== Saccharomyces cerevisiae RFC2 – Replication factor C subunit 2 [P40348] ==

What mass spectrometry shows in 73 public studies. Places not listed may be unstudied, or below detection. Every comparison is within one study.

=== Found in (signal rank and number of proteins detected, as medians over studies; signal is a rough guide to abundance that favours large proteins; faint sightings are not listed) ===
• cultured cells; #1100 of 3300 (65 studies, middle half 920 to 1400)
• meiotic cells; #1500 of 2600 (1 study)

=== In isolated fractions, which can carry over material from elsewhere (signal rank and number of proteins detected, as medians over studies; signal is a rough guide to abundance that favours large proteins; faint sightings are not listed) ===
• cultured cells, crude membranes; #510 of 3500 (1 study)
• cultured cells, 78,000 g pellet; #460 of 2800 (1 study)
• cultured cells, carbonate-washed membranes; #690 of 2900 (1 study)
• cultured cells, chromatin; #860 of 4300 (2 studies, 780 to 940)
• cultured cells, nucleus; #760 of 3400 (2 studies, 550 to 970)
• cultured cells, 24,000 g pellet; #890 of 3400 (1 study)

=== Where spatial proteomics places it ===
• nucleus; yeast cells

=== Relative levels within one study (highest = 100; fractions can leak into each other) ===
• fractions of cultured cells: 78,000 g pellet 100, 24,000 g pellet 52, 1,000 g pellet 38, 12,000 g pellet 36, down to cytosol 26

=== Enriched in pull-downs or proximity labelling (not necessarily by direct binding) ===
• affinity purifications of Sgo1-6His-3Flag from Saccharomyces cerevisiae cells arrested in benomyl vs affinity purifications from Saccharomyces cerevisiae cells arrested in benomyl; Sgo1-6His-3Flag pull-down vs untagged control: quantified only in wild-type Sgo1 (n=3)
• anti-GFP pull-downs from Saccharomyces cerevisiae cells; GFP-Psf2 pull-down vs untagged control, S phase: 2.8x (n=3)
• anti-GFP pull-downs from Saccharomyces cerevisiae cells; GFP-Psf2 pull-down vs untagged control, hydroxyurea-arrested S phase: 2.2x (n=3)
• cobalt-affinity pull-downs from UV-irradiated Saccharomyces cerevisiae W303 cells; His-Hsc82 pull-down vs untagged strain pull-down: 7.2x (n=3)

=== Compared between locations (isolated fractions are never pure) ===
• high-speed sedimentation fractions of cross-linked lysate of Saccharomyces cerevisiae cells expressing Myc-tagged Tpk3; pellet vs supernatant fraction, unstressed: 6.2x higher (n=3)